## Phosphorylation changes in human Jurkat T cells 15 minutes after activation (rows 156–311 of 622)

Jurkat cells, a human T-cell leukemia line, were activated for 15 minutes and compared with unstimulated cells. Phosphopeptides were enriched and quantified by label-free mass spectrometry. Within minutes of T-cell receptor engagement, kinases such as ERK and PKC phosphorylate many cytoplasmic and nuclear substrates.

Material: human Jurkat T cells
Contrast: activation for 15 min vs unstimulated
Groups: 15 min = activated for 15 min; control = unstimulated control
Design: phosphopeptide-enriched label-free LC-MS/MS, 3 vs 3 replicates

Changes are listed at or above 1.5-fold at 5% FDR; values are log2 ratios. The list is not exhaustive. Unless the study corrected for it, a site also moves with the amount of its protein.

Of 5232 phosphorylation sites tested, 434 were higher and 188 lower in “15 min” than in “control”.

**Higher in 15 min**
symbol	site	protein_id	protein_name	log2_ratio	replicates_agreeing	q
RPLP2	S105	P05387	Large ribosomal subunit protein P2	+2.1	3/3	0.004
PDS5B	S1166	Q9NTI5	Sister chromatid cohesion protein PDS5 homolog B	+2.1	3/3	0.007
SMG6	S484	Q86US8	Telomerase-binding protein EST1A	+2.1	3/3	0.002
SF3A1	S329	Q15459	Splicing factor 3A subunit 1	+2.1	3/3	0.003
KDM2A	S692	Q9Y2K7	Lysine-specific demethylase 2A	+2.1	3/3	0.003
IRF2BP2	S240	Q7Z5L9	Interferon regulatory factor 2-binding protein 2	+2.1	3/3	0.007
TP53BP1	S1094 and/or S1101	Q12888	TP53-binding protein 1	+2.0	2/2	0.002
PCBP2	S173	Q15366	Poly(rC)-binding protein 2	+2.0	2/2	0.003
VAPB	S158	O95292	Vesicle-associated membrane protein-associated protein B/C	+2.0	3/3	0.003
WBP11	S600	Q9Y2W2	WW domain-binding protein 11	+2.0	3/3	0.003
ZC3H11A	S290	O75152	Zinc finger CCCH domain-containing protein 11A	+2.0	3/3	0.002
NUP153	S333	P49790	Nuclear pore complex protein Nup153	+2.0	2/2	0.01
RBM15B	S109	Q8NDT2	Putative RNA-binding protein 15B	+2.0	3/3	0.003
HMGA1	S44	P17096	High mobility group protein HMG-I/HMG-Y	+2.0	3/3	0.0007
SETD2	S754	Q9BYW2	Histone-lysine N-methyltransferase SETD2	+2.0	3/3	0.03
NPAT	S1296	Q14207	Protein NPAT	+2.0	2/2	0.04
NUP188	S1717	Q5SRE5	Nucleoporin NUP188	+2.0	3/3	0.002
TFIP11	S210	Q9UBB9	Tuftelin-interacting protein 11	+1.9	3/3	0.008
MBP	S26	P02686	Myelin basic protein	+1.9	3/3	0.005
PHIP	S1315	Q8WWQ0	PH-interacting protein	+1.9	3/3	0.001
FASN	T2204	P49327	Fatty acid synthase	+1.9	3/3	0.003
SRRM2	S974	Q9UQ35	Serine/arginine repetitive matrix protein 2	+1.9	2/2	0.01
EIF5B	S137	O60841	Eukaryotic translation initiation factor 5B	+1.9	3/3	0.0007
EIF5B	S135	O60841	Eukaryotic translation initiation factor 5B	+1.9	3/3	0.0007
SNW1	S224	Q13573	SNW domain-containing protein 1	+1.9	3/3	0.006
PALM2AKAP2	S979	Q9Y2D5	PALM2-AKAP2 fusion protein	+1.9	3/3	0.003
MYBBP1A	S11	Q9BQG0	Myb-binding protein 1A	+1.9	2/2	0.05
DNMT1	S714	P26358	DNA (cytosine-5)-methyltransferase 1	+1.9	3/3	0.0007
ATRX	S729	P46100	Transcriptional regulator ATRX	+1.9	3/3	0.007
ATRX	S731	P46100	Transcriptional regulator ATRX	+1.9	3/3	0.007
SLC23A2	S78	Q9UGH3	Solute carrier family 23 member 2	+1.9	3/3	0.002
SLC23A2	S81	Q9UGH3	Solute carrier family 23 member 2	+1.9	2/2	0.007
RB1	T826	P06400	Retinoblastoma-associated protein	+1.9	3/3	0.001
IKZF2	S56	Q9UKS7	Zinc finger protein Helios	+1.9	3/3	0.002
PHF3	S1133	Q92576	PHD finger protein 3	+1.9	3/3	0.003
EIF5B	S107	O60841	Eukaryotic translation initiation factor 5B	+1.9	3/3	0.001
RBM17	S222	Q96I25	Splicing factor 45	+1.9	3/3	0.002
LSM14A	S192	Q8ND56	Protein LSM14 homolog A	+1.9	3/3	0.0007
RB1	S612	P06400	Retinoblastoma-associated protein	+1.8	2/2	0.02
SLTM	S551	Q9NWH9	SAFB-like transcription modulator	+1.8	3/3	0.003
CLN6	S31	Q9NWW5	Ceroid-lipofuscinosis neuronal protein 6	+1.8	3/3	0.01
SLTM	S553	Q9NWH9	SAFB-like transcription modulator	+1.8	3/3	0.001
THOC5	T328	Q13769	THO complex subunit 5	+1.8	3/3	0.03
ILF3	S382	Q12906	Interleukin enhancer-binding factor 3	+1.8	3/3	0.003
SLC2A1	S226	P11166	Solute carrier family 2, facilitated glucose transporter member 1	+1.8	3/3	0.02
TP53BP1	S1317	Q12888	TP53-binding protein 1	+1.8	2/2	0.02
SMARCAD1	S124 and/or S127	Q9H4L7	SWI/SNF-related matrix-associated actin-dependent regulator of chromatin subfamily A containing DEAD/H box 1	+1.8	3/3	0.007
NELFE	S51	P18615	Negative elongation factor E	+1.8	3/3	0.002
TOMM70	S91	O94826	Mitochondrial import receptor subunit TOM70	+1.8	3/3	0.002
CXCR4	S319	P61073	C-X-C chemokine receptor type 4	+1.8	3/3	0.01
UTP14A	S437	Q9BVJ6	U3 small nucleolar RNA-associated protein 14 homolog A	+1.8	3/3	0.007
IQGAP2	S16	Q13576	Ras GTPase-activating-like protein IQGAP2	+1.8	3/3	0.0008
DDA1	S95	Q9BW61	DET1- and DDB1-associated protein 1	+1.8	3/3	0.01
PHF14	S835	O94880	PHD finger protein 14	+1.8	3/3	0.001
NUCKS1	S54	Q9H1E3	Nuclear ubiquitous casein and cyclin-dependent kinase substrate 1	+1.8	3/3	0.03
LBR	S59	Q14739	Delta(14)-sterol reductase LBR	+1.8	3/3	0.01
NCBP1	S7	Q09161	Nuclear cap-binding protein subunit 1	+1.8	3/3	0.002
RANBP2	S2804	P49792	E3 SUMO-protein ligase RanBP2	+1.8	2/2	0.01
TPD52	S171	P55327	Tumor protein D52	+1.8	3/3	0.0007
FCHO1	S570	O14526	F-BAR domain only protein 1	+1.8	3/3	0.03
MFAP1	S52 and/or S53	P55081	Microfibrillar-associated protein 1	+1.8	2/2	0.009
HNRNPK	S284	P61978	Heterogeneous nuclear ribonucleoprotein K	+1.8	3/3	0.009
AKAP11	S448	Q9UKA4	A-kinase anchor protein 11	+1.7	3/3	0.002
IKZF2	S433	Q9UKS7	Zinc finger protein Helios	+1.7	3/3	0.03
SRRM2	S1132	Q9UQ35	Serine/arginine repetitive matrix protein 2	+1.7	3/3	0.005
PRP4K	S87	Q13523	Serine/threonine-protein kinase PRP4 homolog	+1.7	3/3	0.002
ABI1	S222	Q8IZP0	Abl interactor 1	+1.7	3/3	0.004
VPS26B	S304	Q4G0F5	Vacuolar protein sorting-associated protein 26B	+1.7	3/3	0.02
RCSD1	S177	Q6JBY9	CapZ-interacting protein	+1.7	3/3	0.0008
BAG6	S964	P46379	Large proline-rich protein BAG6	+1.7	3/3	0.007
STK3	S316	Q13188	Serine/threonine-protein kinase 3	+1.7	3/3	0.003
FNBP4	S499 and/or S508	Q8N3X1	Formin-binding protein 4	+1.7	2/2	0.003
PHF2	S905	O75151	Lysine-specific demethylase PHF2	+1.7	3/3	0.001
SGTB	S297	Q96EQ0	Small glutamine-rich tetratricopeptide repeat-containing protein beta	+1.7	3/3	0.004
NCK1	S85	P16333	SH2/SH3 adapter protein NCK1	+1.7	3/3	0.005
PRPF40A	S938	O75400	Pre-mRNA-processing factor 40 homolog A	+1.6	3/3	0.04
HNRNPM	S575	P52272	Heterogeneous nuclear ribonucleoprotein M	+1.6	3/3	0.006
PHC3	T609 and/or S616	Q8NDX5	Polyhomeotic-like protein 3	+1.6	3/3	0.007

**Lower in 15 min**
gene_name	site	protein_id	protein_name	log2_ratio	replicates_agreeing	q
AAK1	S670	Q2M2I8	AP2-associated protein kinase 1	-1.0	2/2	0.02
ABLIM1	S540	O14639	Actin-binding LIM protein 1	-1.0	2/2	0.04
MPRIP	S993	Q6WCQ1	Myosin phosphatase Rho-interacting protein	-1.0	3/3	0.01
SPEN	S242 and/or S244	Q96T58	Msx2-interacting protein	-1.0	3/3	0.02
H1-5	T155	P16401	Histone H1.5	-1.0	3/3	0.01
SRRM2	S472 and/or S474	Q9UQ35	Serine/arginine repetitive matrix protein 2	-1.0	3/3	0.01
SRRM2	T476	Q9UQ35	Serine/arginine repetitive matrix protein 2	-1.0	3/3	0.03
SH3KBP1	S587	Q96B97	SH3 domain-containing kinase-binding protein 1	-1.0	3/3	0.009
RBM14	S620	Q96PK6	RNA-binding protein 14	-1.0	2/2	0.02
ANKS1A	S647	Q92625	Ankyrin repeat and SAM domain-containing protein 1A	-0.9	3/3	0.01
NCL	T121	P19338	Nucleolin	-0.9	3/3	0.01
LARP1	T526	Q6PKG0	La-related protein 1	-0.9	3/3	0.006
RPL21	S104	P46778	Large ribosomal subunit protein eL21	-0.9	3/3	0.008
NCL	T84	P19338	Nucleolin	-0.9	3/3	0.05
GAPVD1	S966	Q14C86	GTPase-activating protein and VPS9 domain-containing protein 1	-0.9	3/3	0.02
RAB11FIP1	S496	Q6WKZ4	Rab11 family-interacting protein 1	-0.9	2/2	0.02
NUMA1	S1847	Q14980	Nuclear mitotic apparatus protein 1	-0.9	2/2	0.03
ZNF316	S112	A6NFI3	Zinc finger protein 316	-0.9	3/3	0.02
C17orf75	S18	Q9HAS0	Protein Njmu-R1	-0.9	3/3	0.02
AAK1	T674	Q2M2I8	AP2-associated protein kinase 1	-0.9	3/3	0.04
CBX5	S92	P45973	Chromobox protein homolog 5	-0.9	3/3	0.02
FOXK1	S441	P85037	Forkhead box protein K1	-0.9	3/3	0.05
PPP1R12A	S910	O14974	Protein phosphatase 1 regulatory subunit 12A	-0.9	3/3	0.01
ZDHHC5	S398	Q9C0B5	Palmitoyltransferase ZDHHC5	-0.9	3/3	0.03
PRRC2C	T2682	Q9Y520	Protein PRRC2C	-0.9	2/2	0.05
HTATSF1	S387	O43719	17S U2 SnRNP complex component HTATSF1	-0.8	3/3	0.01
TBC1D4	T642	O60343	TBC1 domain family member 4	-0.8	3/3	0.03
MCM4	T7	P33991	DNA replication licensing factor MCM4	-0.8	3/3	0.03
ATG2A	S1449	Q2TAZ0	Autophagy-related protein 2 homolog A	-0.8	2/2	0.03
RPL28	S115	P46779	Large ribosomal subunit protein eL28	-0.8	2/2	0.05
HNRNPA2B1	S212	P22626	Heterogeneous nuclear ribonucleoproteins A2/B1	-0.8	3/3	0.02
PLEKHA7	S612	Q6IQ23	Pleckstrin homology domain-containing family A member 7	-0.8	3/3	0.02
LZTS1	S233	Q9Y250	Leucine zipper putative tumor suppressor 1	-0.8	3/3	0.05
MAP3K20	S637	Q9NYL2	Mitogen-activated protein kinase kinase kinase 20	-0.8	3/3	0.05
SRSF4	S112	Q08170	Serine/arginine-rich splicing factor 4	-0.8	3/3	0.02
HSPA8	S254	P11142	Heat shock cognate 71 kDa protein	-0.8	3/3	0.04
U2SURP	S67	O15042	U2 snRNP-associated SURP motif-containing protein	-0.8	3/3	0.007
AKT1S1	S183	Q96B36	Proline-rich AKT1 substrate 1	-0.8	3/3	0.03
PPIL4	S178	Q8WUA2	Peptidyl-prolyl cis-trans isomerase-like 4	-0.8	3/3	0.01
RANGAP1	S24	P46060	Ran GTPase-activating protein 1	-0.8	3/3	0.02
ARHGAP45	S23	Q92619	Rho GTPase-activating protein 45	-0.8	3/3	0.01
PNISR	S601	Q8TF01	Arginine/serine-rich protein PNISR	-0.8	3/3	0.02
PALLD	S1121	Q8WX93	Palladin	-0.8	2/2	0.04
FAM117A	S207	Q9C073	Protein FAM117A	-0.8	3/3	0.03
SRRM2	T2599	Q9UQ35	Serine/arginine repetitive matrix protein 2	-0.8	3/3	0.04
TIAM1	S231	Q13009	Rho guanine nucleotide exchange factor TIAM1	-0.8	2/2	0.02
MAP4	S941	P27816	Microtubule-associated protein 4	-0.8	3/3	0.02
IRAG2	S131	Q12912	Inositol 1,4,5-triphosphate receptor associated 2	-0.8	2/2	0.02
AMOTL1	S793	Q8IY63	Angiomotin-like protein 1	-0.8	3/3	0.02
ORC6	T195	Q9Y5N6	Origin recognition complex subunit 6	-0.8	3/3	0.01
MAP1A	T2631	P78559	Microtubule-associated protein 1A	-0.8	3/3	0.04
FOXK1	T436	P85037	Forkhead box protein K1	-0.8	3/3	0.008
MARK2	S456	Q7KZI7	Serine/threonine-protein kinase MARK2	-0.8	3/3	0.03
PTPRCAP	S99	Q14761	Protein tyrosine phosphatase receptor type C-associated protein	-0.7	3/3	0.01
JPT2	S97	Q9H910	Jupiter microtubule associated homolog 2	-0.7	3/3	0.03
TBC1D4	S341	O60343	TBC1 domain family member 4	-0.7	3/3	0.05
NELFE	S353	P18615	Negative elongation factor E	-0.7	3/3	0.03
GLCCI1	S258	Q86VQ1	Glucocorticoid-induced transcript 1 protein	-0.7	2/2	0.04
NOPCHAP1	S178	Q8N5I9	NOP protein chaperone 1	-0.7	3/3	0.02
PRRC2C	S1544	Q9Y520	Protein PRRC2C	-0.7	3/3	0.02
CLASRP	S547	Q8N2M8	CLK4-associating serine/arginine rich protein	-0.7	3/3	0.01
NUCKS1	T179	Q9H1E3	Nuclear ubiquitous casein and cyclin-dependent kinase substrate 1	-0.7	3/3	0.02
RAD51AP1	T66	Q96B01	RAD51-associated protein 1	-0.7	3/3	0.04
PFKP	S386	Q01813	ATP-dependent 6-phosphofructokinase, platelet type	-0.7	3/3	0.01
MON1A	S153	Q86VX9	Vacuolar fusion protein MON1 homolog A	-0.7	3/3	0.04
DOCK10	T1440	Q96BY6	Dedicator of cytokinesis protein 10	-0.7	3/3	0.01
MKI67	S1207	P46013	Proliferation marker protein Ki-67	-0.7	3/3	0.02
PPP1CB	T316	P62140	Serine/threonine-protein phosphatase PP1-beta catalytic subunit	-0.7	2/2	0.03
ERCC6L2	S560	Q5T890	DNA excision repair protein ERCC-6-like 2	-0.7	3/3	0.03
GPATCH2	S284	Q9NW75	G patch domain-containing protein 2	-0.7	2/2	0.05
ARHGEF2	S151	Q92974	Rho guanine nucleotide exchange factor 2	-0.7	3/3	0.01
KLC1	S521	Q07866	Kinesin light chain 1	-0.7	3/3	0.01
ZC3H13	S1014	Q5T200	Zinc finger CCCH domain-containing protein 13	-0.7	3/3	0.03
ABLIM1	S655	O14639	Actin-binding LIM protein 1	-0.7	3/3	0.03
MTA1	T564	Q13330	Metastasis-associated protein MTA1	-0.7	3/3	0.03
LYSMD1	S23	Q96S90	LysM and putative peptidoglycan-binding domain-containing protein 1	-0.7	3/3	0.01
OSBPL11	S181	Q9BXB4	Oxysterol-binding protein-related protein 11	-0.7	3/3	0.03
CRTC3	S62	Q6UUV7	CREB-regulated transcription coactivator 3	-0.7	3/3	0.04